# Mus musculus Atad1 (Outer mitochondrial transmembrane helix translocase) (entries 1 to 203 of 406)

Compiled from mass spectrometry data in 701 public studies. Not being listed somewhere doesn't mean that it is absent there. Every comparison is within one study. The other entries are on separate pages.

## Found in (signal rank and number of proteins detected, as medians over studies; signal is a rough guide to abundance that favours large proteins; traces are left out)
- mini-oocytes | #380 of 6000 (1 study)
- late 2-cell embryo | #500 of 5200 (2 studies, 500 to 510)
- late 1-cell embryo | #520 of 5200 (2 studies, 500 to 540)
- B16-F10 cells | #630 of 7400 (1 study)
- hepatoma cells | #710 of 8600 (1 study)
- MII oocytes | #570 of 5200 (3 studies, 480 to 750)
- left atrium | #580 of 5300 (2 studies, 520 to 650)
- right ventricle | #620 of 4800 (4 studies, 470 to 1300)
- left ventricle | #630 of 4700 (6 studies, 510 to 1400)
- skeletal muscle fibers | #360 of 1500 (3 studies, 320 to 690)
- right atrium | #710 of 5500 (2 studies, 600 to 820)
- colon epithelium (Mus musculus with Citrobacter rodentium) | #760 of 6300 (1 study)
- cardiomyocytes | #410 of 1800 (3 studies, 390 to 540)
- heart left ventricle | #580 of 2500 (8 studies, middle half 520 to 1000)
- tibialis anterior muscle | #510 of 2000 (3 studies, 400 to 800)
- extensor digitorum longus muscle | #700 of 3400 (2 studies, 670 to 730)
- intestinal epithelial cells | #1100 of 7300 (1 study)
- heart | #750 of 3500 (34 studies, middle half 590 to 920)
- small cell lung cancer cells | #970 of 5700 (1 study)
- oocytes and preimplantation embryos | #670 of 2600 (1 study)
- AML12 cells | #840 of 4100 (3 studies, 770 to 940)
- mixed forebrain culture | #760 of 3300 (1 study)
- full-grown oocytes | #750 of 3200 (2 studies, 550 to 960)
- colon epithelial cells | #920 of 4700 (5 studies, 830 to 1200)
- bone marrow inflammatory monocytes | #1100 of 6700 (1 study)
- germinal vesicle oocytes | #840 of 3800 (2 studies, 640 to 1000)
- hippocampal neurons | #1200 of 7300 (2 studies, 960 to 1400)
- primary neurons | #1300 of 9200 (1 study)
- small intestine epithelium | #900 of 4200 (2 studies, 880 to 920)
- diaphragm | #1100 of 6100 (1 study)
- 4-cell embryo | #630 of 2000 (3 studies, 600 to 910)
- muscle-tendon junction | #820 of 3400 (1 study)
- hematopoietic progenitor cells | #1100 of 6600 (1 study)
- tenocytes | #1100 of 6200 (1 study)
- C2C12 cells | #1200 of 7200 (1 study)
- spinal cord stem cell cultures | #1000 of 4900 (1 study)
- spermatocytes | #1200 of 7000 (1 study)
- kidney medullary cells | #960 of 4200 (1 study)
- IMG microglial cells | #1300 of 7700 (2 studies, 1100 to 1500)
- LM3 cells | #1100 of 5800 (1 study)
- visceral adipose tissue | #1400 of 8700 (1 study)
- hepatocytes | #940 of 3900 (5 studies, 670 to 2100)
- gastric epithelial cells | #1000 of 4400 (1 study)
- intestinal crypts | #940 of 3800 (2 studies, 340 to 1500)
- lung adenocarcinoma cells | #1100 of 5500 (1 study)
- 2-cell embryo | #660 of 1800 (2 studies, 540 to 790)
- Ba/F3 cells | #1100 of 4900 (3 studies, 930 to 1300)
- subcutaneous adipose tissue | #1500 of 8700 (1 study)
- cardiac outflow tract | #1300 of 6200 (1 study)
- Neuro-2a cells | #1200 of 5200 (4 studies, 860 to 2400)
- primary myoblasts | #1100 of 5000 (2 studies, 880 to 1400)
- glomeruli | #1600 of 9700 (1 study)
- thoracic aorta | #1400 of 7900 (1 study)
- dorsal root ganglion | #1400 of 7900 (3 studies, 1300 to 2200)
- 1-cell embryo | #730 of 2000 (2 studies, 640 to 820)
- J774A.1 cells | #1300 of 5900 (1 study)
- KPK cells | #980 of 3700 (1 study)
- soleus muscle | #1100 of 4500 (6 studies, 660 to 1500)
- forebrain excitatory neurons | #1100 of 4700 (1 study)
- NCU10K cells | #1000 of 3600 (1 study)
- 8-cell embryo | #820 of 2400 (3 studies, 590 to 880)
- triceps brachii muscle | #750 of 2000 (1 study)
- morula | #830 of 2400 (4 studies, 700 to 1100)
- ventral tegmental area | #960 of 3200 (1 study)
- gastrocnemius muscle | #930 of 3100 (6 studies, 560 to 1800)
- pluripotent stem cells | #1400 of 7000 (1 study)
- kidney | #1300 of 5100 (25 studies, middle half 1100 to 1500)
- skeletal muscle | #1000 of 3300 (15 studies, middle half 800 to 1300)
- cancer-associated fibroblasts | #1300 of 5500 (1 study)
- cortical neurons | #1200 of 4900 (9 studies, middle half 1100 to 1400)
- round spermatids | #1400 of 6100 (2 studies, 1200 to 1600)
- blood myeloid cells | #1400 of 6000 (1 study)
- Purkinje cells | #930 of 2600 (1 study)
- neural retina | #1500 of 6200 (2 studies, 1400 to 1500)
- BV-2 cells | #1400 of 6100 (4 studies, 1300 to 2300)
- intestinal organoids | #1300 of 4600 (3 studies, 1100 to 1500)
- activated splenocytes | #1300 of 5000 (1 study)
- forebrain | #1600 of 7600 (1 study)
- cortico-hippocampal neurons | #1200 of 3800 (1 study)
- primary hepatocytes | #1300 of 4900 (2 studies, 1300 to 1400)
- neural stem cells | #1100 of 3600 (4 studies, 850 to 1900)
- cortex | #1400 of 5400 (2 studies, 1200 to 1600)
- blood progenitor cells | #1800 of 8300 (1 study)
- pancreatic islets | #1500 of 5900 (5 studies, 1500 to 2400)
- podocytes | #1400 of 5500 (2 studies, 1400 to 1500)
- hypothalamus | #1500 of 6000 (5 studies, 1100 to 2300)
- LLC cells | #1500 of 5500 (1 study)
- tendon | #1200 of 3600 (1 study)
- blastocyst | #1300 of 4200 (3 studies, 1100 to 1500)
- spinal cord neural stem cells | #1500 of 5400 (1 study)
- heart infarct border zone | #1100 of 2900 (1 study)
- bone marrow pro/pre-B cells | #1300 of 4200 (1 study)
- flexor digitorum brevis muscle | #820 of 1700 (1 study)
- cerebellum | #1400 of 4500 (10 studies, middle half 1200 to 1500)
- fibroblasts | #1600 of 6400 (2 studies, 1200 to 2100)
- ovary | #1700 of 6900 (2 studies)
- astrocytes | #1700 of 6800 (2 studies, 740 to 2700)
- liver-recruited macrophages | #1400 of 4600 (1 study)
- striatum | #1500 of 5200 (8 studies, middle half 1300 to 1900)
- pancreatic epithelial cells | #1500 of 5400 (1 study)
- retina | #1400 of 4500 (11 studies, middle half 1200 to 1600)
- mIMCD-3 cells | #1500 of 5100 (2 studies, 1400 to 1600)
- brain endothelial cells | #1400 of 4300 (5 studies, 1100 to 1900)
- CD8+ T cells | #1700 of 6500 (14 studies, middle half 1300 to 2100)
- calvaria | #1400 of 4600 (1 study)
- embryonic cerebral cortex | #1600 of 6200 (2 studies, 1300 to 2000)
- T cells | #1600 of 6100 (3 studies, 1400 to 2500)
- cerebral cortex | #1400 of 4500 (15 studies, middle half 1300 to 1700)
- brain | #1500 of 5400 (39 studies, middle half 1300 to 1900)
- liver | #1500 of 4900 (81 studies, middle half 1300 to 1700)
- retinal progenitor cells | #1500 of 4700 (1 study)
- hippocampal graft (Homo sapiens with Mus musculus) | #1900 of 7600 (1 study)
- oocytes | #1100 of 2800 (6 studies, 740 to 2300)
- Paneth cells | #1500 of 4600 (1 study)
- small intestine | #1700 of 6000 (2 studies, 1500 to 1900)
- B16 cells | #1600 of 5600 (1 study)
- NIH-3T3 cells | #1500 of 4900 (7 studies, 1400 to 2900)
- muscle stem cells | #1700 of 5900 (2 studies, 1200 to 2100)
- brown adipose tissue | #1500 of 4600 (9 studies, middle half 1400 to 1700)
- muscle | #1300 of 3500 (2 studies, 1100 to 1500)
- Paneth cells (Mus musculus with Salmonella enterica) | #1500 of 4600 (1 study)
- proximal colon | #1700 of 5900 (1 study)
- thymus | #2000 of 7800 (3 studies, 1300 to 2600)
- NSC-34 cells | #1800 of 6300 (1 study)
- pre-B cells | #1200 of 3000 (2 studies, 620 to 1800)
- Th2 cells | #1900 of 7100 (1 study)
- cecum | #1500 of 4200 (1 study)
- large intestine | #1900 of 7300 (1 study)
- spinal cord | #1300 of 3300 (4 studies, 900 to 1700)
- brainstem | #1600 of 5000 (2 studies, 1300 to 1900)
- preCFU-E bone marrow progenitors | #1500 of 4400 (1 study)
- RAW264.7 cells | #1600 of 5100 (4 studies, 1500 to 2000)
- aortic root | #1100 of 2400 (1 study)
- γδT17 cells | #1800 of 6100 (1 study)
- CGR8 cells | #1800 of 6000 (1 study)
- inhibitory forebrain neurons | #1400 of 3800 (1 study)
- embryo | #1700 of 5400 (2 studies, 840 to 2500)
- hippocampus | #1600 of 4500 (35 studies, middle half 1400 to 1900)
- olfactory bulb | #1400 of 3600 (3 studies, 1400 to 1700)
- ileum | #1800 of 6100 (1 study)
- metaphase II oocytes | #950 of 1600 (1 study)
- cortical neurons (Mus musculus with West Nile virus) | #1600 of 4800 (1 study)
- AML cells | #1800 of 5600 (1 study)
- KP-1 cells | #1400 of 3600 (1 study)
- MIN6 cells | #1800 of 5600 (2 studies, 1400 to 2100)
- activated B cells | #2100 of 7800 (2 studies, 2100 to 2200)
- gonadal adipose tissue | #1900 of 6400 (1 study)
- cytotoxic T cells | #1900 of 6600 (5 studies, 1600 to 2200)
- immortalized bone marrow-derived macrophages | #1600 of 4300 (4 studies, 1000 to 1700)
- jejunum | #1800 of 5400 (3 studies, 1200 to 3500)
- spinal cord macrophages | #2200 of 8400 (1 study)
- spleen B cells | #1900 of 5900 (2 studies, 1700 to 2000)
- distal colon | #1900 of 6000 (1 study)
- lung tumor-derived cells | #1000 of 1800 (1 study)
- embryo head | #2100 of 7400 (1 study)
- thalamus | #2300 of 8800 (1 study)
- osteoclasts | #1400 of 3400 (1 study)
- spermatogonia | #1900 of 5900 (2 studies, 1800 to 2000)
- CT26 cells | #1100 of 2100 (1 study)
- bEnd.3 cells | #1800 of 5300 (2 studies, 1400 to 2200)
- cultured hippocampal neurons | #1600 of 4400 (1 study)
- CLU177 cells | #1600 of 4100 (1 study)
- Hepa 1-6 cells | #2000 of 6100 (2 studies, 1800 to 2100)
- adipose tissue | #2000 of 6500 (1 study)
- embryonic stem cells | #1800 of 5000 (25 studies, middle half 1400 to 2200)
- natural killer cells | #1700 of 4600 (2 studies, 1500 to 1900)
- colon | #1700 of 4400 (8 studies, middle half 1500 to 2000)
- circle of Willis | #1600 of 4000 (1 study)
- testis | #1800 of 5200 (9 studies, middle half 1400 to 2000)
- granulosa cells | #1400 of 3200 (1 study)
- microglia | #1900 of 5600 (10 studies, middle half 1500 to 2000)
- C2C12 myotubes | #1600 of 3800 (3 studies, 710 to 1900)
- macrophages | #1900 of 5500 (2 studies, 1500 to 2300)
- subcutaneous white adipose tissue | #2000 of 6100 (3 studies, 1000 to 3400)
- glomerulus | #1900 of 5100 (4 studies, 1100 to 3000)
- mesangial cells | #1500 of 3500 (1 study)
- E0771 cells | #2000 of 6000 (1 study)
- kidney tubules | #2000 of 6100 (2 studies, 1900 to 2200)
- intestine | #2300 of 7800 (2 studies, 1900 to 2800)
- neuroblastoma tumor | #2400 of 8200 (2 studies, 1100 to 3600)
- kidney cortex | #1100 of 1700 (1 study)
- embryonic fibroblasts | #1900 of 5300 (24 studies, middle half 1600 to 2100)
- ML-1 cells | #2200 of 7000 (1 study)
- T-cell blasts | #1700 of 4100 (1 study)
- stomach | #2300 of 7700 (3 studies, 2100 to 2400)
- suprachiasmatic nucleus | #1000 of 1500 (1 study)
- alveolar type 2 cells | #1600 of 3700 (1 study)
- reprogrammed hepatocytes | #1700 of 3800 (1 study)
- paw skin | #2200 of 6900 (2 studies, 2200 to 2300)
- bone marrow-derived macrophages | #2100 of 6200 (8 studies, middle half 1800 to 2300)
- corpus callosum | #1900 of 5100 (2 studies, 1700 to 2200)
- bone marrow | #2100 of 6200 (3 studies, 1200 to 2900)
- splenic red pulp macrophages | #2200 of 6400 (1 study)
- cultured microglia | #2300 of 7000 (1 study)
- quadriceps muscle | #1500 of 3100 (3 studies, 1100 to 1800)
- anterior presomitic mesoderm | #2400 of 7500 (1 study)
- CD4+ T cells | #2300 of 7100 (7 studies, 1300 to 3900)
- sciatic nerve | #2200 of 6400 (5 studies, 1100 to 3000)
- Hoxb8-derived macrophages | #2000 of 5100 (2 studies, 1900 to 2200)
- preMegE bone marrow progenitors | #1800 of 4200 (1 study)
- cecal submucosal edema | #1300 of 2100 (1 study)
- somites | #2500 of 7500 (1 study)
- skin fibroblasts | #2100 of 5400 (1 study)